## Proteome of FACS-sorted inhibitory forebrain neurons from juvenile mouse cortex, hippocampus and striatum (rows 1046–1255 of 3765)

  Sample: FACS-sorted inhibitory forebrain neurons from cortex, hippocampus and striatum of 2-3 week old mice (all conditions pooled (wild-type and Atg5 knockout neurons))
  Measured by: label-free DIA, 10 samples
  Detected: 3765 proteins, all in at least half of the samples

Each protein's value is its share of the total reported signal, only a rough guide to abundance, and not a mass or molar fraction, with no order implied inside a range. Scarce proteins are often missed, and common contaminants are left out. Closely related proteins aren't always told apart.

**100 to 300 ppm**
Long-chain specific acyl-CoA dehydrogenase, mitochondrial (Acadl); Alpha-actinin-4 (Actn4); Beta-adducin (Add2); Activity-dependent neuroprotector homeobox protein (Adnp); AH receptor-interacting protein (Aip); GTP:AMP phosphotransferase AK3, mitochondrial (Ak3); Transcriptional regulator ATRX (Atrx); Cell division cycle protein 23 homolog (Cdc23); Zinc finger protein ubi-d4 (Dpf2); Enhancer of mRNA-decapping protein 4 (Edc4).
Eukaryotic translation initiation factor 3 subunit A (Eif3a); Electron transfer flavoprotein-ubiquinone oxidoreductase, mitochondrial (Etfdh); Plastin-2 (Lcp1); Alpha-2-macroglobulin receptor-associated protein (Lrpap1); Leucine-rich repeat-containing protein 40 (Lrrc40); Leukotriene A-4 hydrolase (Lta4h); Microtubule-associated protein 1S (Map1s); DNA replication licensing factor MCM2 (Mcm2); 14 kDa phosphohistidine phosphatase (Phpt1); Thioredoxin-dependent peroxide reductase, mitochondrial (Prdx3).
cAMP-dependent protein kinase type I-alpha regulatory subunit (Prkar1a); Large ribosomal subunit protein uL18 (Rpl5); Small ribosomal subunit protein eS17 (Rps17); Shootin-1 (Shtn1); G/T mismatch-specific thymine DNA glycosylase (Tdg); Talin-1 (Tln1); Tubulin alpha-8 chain (Tuba8); UDP-glucose:glycoprotein glucosyltransferase 1 (Uggt1); Zinc finger protein 638 (Znf638).

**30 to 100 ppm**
ATP-binding cassette sub-family E member 1 (Abce1); Abl interactor 2 (Abi2); Complex I assembly factor ACAD9, mitochondrial (Acad9); Cytoplasmic aconitate hydratase (Aco1); Cytosolic acyl coenzyme A thioester hydrolase (Acot7); Proteasomal ubiquitin receptor ADRM1 (Adrm1); 1,5-anhydro-D-fructose reductase (Akr1e2); 4-trimethylaminobutyraldehyde dehydrogenase (Aldh9a1); Apolipoprotein E (Apoe); Rho GDP-dissociation inhibitor 2 (Arhgdib); AT-rich interactive domain-containing protein 1A (Arid1a); ADP-ribosylation factor-like protein 1 (Arl1); Aspartyl/asparaginyl beta-hydroxylase (Asph); ATPase family AAA domain-containing protein 3A (Atad3a); Biliverdin reductase A (Blvra); Bromodomain-containing protein 3 (Brd3); Coiled-coil domain-containing protein 124 (Ccdc124); Parafibromin (Cdc73); Protein CDV3 (Cdv3); Centromere protein V (Cenpv); Cilia- and flagella-associated protein 20 (Cfap20); CLIP-associating protein 2 (Clasp2); CAP-Gly domain-containing linker protein 2 (Clip2); COP9 signalosome complex subunit 5 (Cops5); Cleavage and polyadenylation specificity factor subunit 1 (Cpsf1).
Cleavage and polyadenylation specificity factor subunit 3 (Cpsf3); Cold shock domain-containing protein E1 (Csde1); Transcriptional repressor CTCF (Ctcf); Catenin alpha-2 (Ctnna2); Catenin delta-1 (Ctnnd1); Cullin-3 (Cul3); Probable ATP-dependent RNA helicase DDX6 (Ddx6); Dehydrogenase/reductase SDR family member 1 (Dhrs1); Homeobox protein DLX-1 (Dlx1); DnaJ homolog subfamily C member 7 (Dnajc7); DNA (cytosine-5)-methyltransferase 1 (Dnmt1); DNA (cytosine-5)-methyltransferase 3A (Dnmt3a); Enoyl-CoA delta isomerase 2 (Eci2); EH domain-containing protein 4 (Ehd4); Etoposide-induced protein 2.4 (Ei24); Eukaryotic translation initiation factor 1A, X-chromosomal (Eif1ax); Eukaryotic translation initiation factor 3 subunit H (Eif3h); Eukaryotic translation initiation factor 3 subunit J-A (Eif3j1/Eif3j2); Eukaryotic translation initiation factor 4E (Eif4e); Elongator complex protein 1 (Elp1); Elongator complex protein 3 (Elp3); ER membrane protein complex subunit 1 (Emc1); Echinoderm microtubule-associated protein-like 1 (Eml1); Echinoderm microtubule-associated protein-like 4 (Eml4); Enolase-phosphatase E1 (Enoph1).
Constitutive coactivator of PPAR-gamma-like protein 1 (FAM120A); Farnesyl pyrophosphate synthase (Fdps); Fermitin family homolog 3 (Fermt3); Ras GTPase-activating protein-binding protein 1 (G3bp1); GA-binding protein alpha chain (Gabpa); Neuromodulin (Gap43); Lactoylglutathione lyase (Glo1); Guanine nucleotide-binding protein G(q) subunit alpha (Gnaq); Glucosamine-6-phosphate deaminase 1 (Gnpda1); Growth factor receptor-bound protein 2 (Grb2); Glyoxylate reductase/hydroxypyruvate reductase (Grhpr); Glutathione reductase, mitochondrial (Gsr); High mobility group protein 20A (Hmg20a); 3-hydroxyacyl-CoA dehydrogenase type-2 (Hsd17b10); Isoleucine--tRNA ligase, mitochondrial (Iars2); Insulin-degrading enzyme (Ide); Protein Red (Ik); Integrator complex subunit 11 (Ints11); Jupiter microtubule associated homolog 1 (Jpt1); Lysine-specific histone demethylase 1A (Kdm1a); Kinesin light chain 1 (Klc1); Lysosome-associated membrane glycoprotein 1 (Lamp1); Cytosol aminopeptidase (Lap3); VIP36-like protein (Lman2l); Lon protease homolog, mitochondrial (Lonp1).
Leucine-rich PPR motif-containing protein, mitochondrial (Lrpprc); Microtubule-actin cross-linking factor 1, isoforms 1/2/3/4 (Macf1); Mitotic spindle assembly checkpoint protein MAD2A (Mad2l1); Mesencephalic astrocyte-derived neurotrophic factor (Manf); Dual specificity mitogen-activated protein kinase kinase 6 (Map2k6); DNA replication licensing factor MCM4 (Mcm4); DNA replication licensing factor MCM5 (Mcm5); Microfibrillar-associated protein 1A (Mfap1a/Mfap1b); Myeloid leukemia factor 2 (Mlf2); Mannose-P-dolichol utilization defect 1 protein (Mpdu1); Large ribosomal subunit protein bL12m (Mrpl12); mRNA turnover protein 4 homolog (Mrto4); DNA mismatch repair protein Msh2 (Msh2); Myosin light polypeptide 6 (Myl6); Neurocalcin-delta (Ncald); Neutral cholesterol ester hydrolase 1 (Nceh1); Nicastrin (Ncstn); NADH dehydrogenase [ubiquinone] iron-sulfur protein 4, mitochondrial (Ndufs4); NADH dehydrogenase [ubiquinone] iron-sulfur protein 8, mitochondrial (Ndufs8); Nuclear factor 1 A-type (Nfia); Glycylpeptide N-tetradecanoyltransferase 1 (Nmt1); RNA-binding protein Nova-1 (Nova1); NPC intracellular cholesterol transporter 2 (Npc2); RNA cytosine C(5)-methyltransferase NSUN2 (Nsun2); Nuclear pore complex protein Nup85 (Nup85).
Nuclear RNA export factor 1 (Nxf1); Serine/threonine-protein kinase OSR1 (Oxsr1); Phosphofurin acidic cluster sorting protein 1 (Pacs1); Poly(A) polymerase alpha (Papola); Propionyl-CoA carboxylase alpha chain, mitochondrial (Pcca); Protein-L-isoaspartate(D-aspartate) O-methyltransferase (Pcmt1); Programmed cell death 6-interacting protein (Pdcd6ip); Dual specificity calcium/calmodulin-dependent 3',5'-cyclic nucleotide phosphodiesterase 1B (Pde1b); Sister chromatid cohesion protein PDS5 homolog A (Pds5a); Pyridoxal kinase (Pdxk); Prefoldin subunit 1 (Pfdn1); GPI inositol-deacylase (Pgap1); Membrane-associated progesterone receptor component 2 (Pgrmc2); Phospholipase A-2-activating protein (Plaa); 1-phosphatidylinositol 4,5-bisphosphate phosphodiesterase gamma-1 (Plcg1); Purine nucleoside phosphorylase (Pnp); Protein phosphatase 1A (Ppm1a); Protein phosphatase methylesterase 1 (Ppme1); Phostensin (Ppp1r18); Protein phosphatase inhibitor 2 (Ppp1r2); Nuclear inhibitor of protein phosphatase 1 (Ppp1r8); Calcineurin subunit B type 1 (Ppp3r1); Serine/threonine-protein phosphatase 4 regulatory subunit 3A (Ppp4r3a); Protein PRRC2C (Prrc2c); Proteasome subunit beta type-2 (Psmb2).
Proteasome subunit beta type-5 (Psmb5); 26S proteasome non-ATPase regulatory subunit 1 (Psmd1); Phosphoserine phosphatase (Psph); Polypyrimidine tract-binding protein 3 (Ptbp3); Tyrosine-protein phosphatase non-receptor type 1 (Ptpn1); Tyrosine-protein phosphatase non-receptor type 11 (Ptpn11); Tyrosine-protein phosphatase non-receptor type 6 (Ptpn6); Ras-related protein Rab-33B (Rab33b); Ras-related protein Ral-B (Ralb); Ribonucleoprotein PTB-binding 1 (Raver1); RNA-binding protein 26 (Rbm26); Mitochondrial Rho GTPase 1 (Rhot1); RNA-binding protein with serine-rich domain 1 (Rnps1); Large ribosomal subunit protein eL31 (Rpl31); Small ribosomal subunit protein eS21 (Rps21); Small ribosomal subunit protein eS24 (Rps24); Ribosomal protein S6 kinase alpha-5 (Rps6ka5); RNA polymerase-associated protein RTF1 homolog (Rtf1); Scaffold attachment factor B2 (Safb2); U4/U6.U5 tri-snRNP-associated protein 1 (Sart1); Secernin-1 (Scrn1); Sentrin-specific protease 7 (Senp7); Endophilin-B1 (Sh3glb1); Superkiller complex protein 8 (Skic8); Amino acid transporter heavy chain SLC3A2 (Slc3a2).
Sodium- and chloride-dependent GABA transporter 3 (Slc6a11); SWI/SNF-related matrix-associated actin-dependent regulator of chromatin subfamily D member 1 (Smarcd1); Structural maintenance of chromosomes protein 4 (Smc4); Survival of motor neuron-related-splicing factor 30 (Smndc1); Sorting nexin-12 (Snx12); Dolichyl-diphosphooligosaccharide--protein glycosyltransferase subunit STT3A (Stt3a); Synaptogyrin-3 (Syngr3); Threonine--tRNA ligase 1, cytoplasmic (Tars1); Transcription elongation factor A protein-like 5 (Tceal5); Telomeric repeat-binding factor 2-interacting protein 1 (Terf2ip); THO complex subunit 6 homolog (Thoc6); Transmembrane 9 superfamily member 4 (Tm9sf4); Transmembrane emp24 domain-containing protein 5 (Tmed5); TOM1-like protein 2 (Tom1l2); Mitochondrial import receptor subunit TOM40 homolog (Tomm40); Tropomyosin alpha-4 chain (Tpm4); Tubulin polymerization-promoting protein family member 3 (Tppp3); Dolichyl-diphosphooligosaccharide--protein glycosyltransferase subunit TUSC3 (Tusc3); Ubiquitin domain-containing protein UBFD1 (Ubfd1); Ubiquitin recognition factor in ER-associated degradation protein 1 (Ufd1); UTP--glucose-1-phosphate uridylyltransferase (Ugp2); General vesicular transport factor p115 (Uso1); Ubiquitin carboxyl-terminal hydrolase 10 (Usp10); Proto-oncogene vav (Vav1); Vacuolar protein-sorting-associated protein 36 (Vps36).
WW domain-binding protein 11 (Wbp11); WD repeat-containing protein 18 (Wdr18); WD repeat-containing protein 5 (Wdr5); WD repeat domain phosphoinositide-interacting protein 2 (Wipi2); 5'-3' exoribonuclease 2 (Xrn2); Zinc finger C2HC domain-containing protein 1A (Zc2hc1a).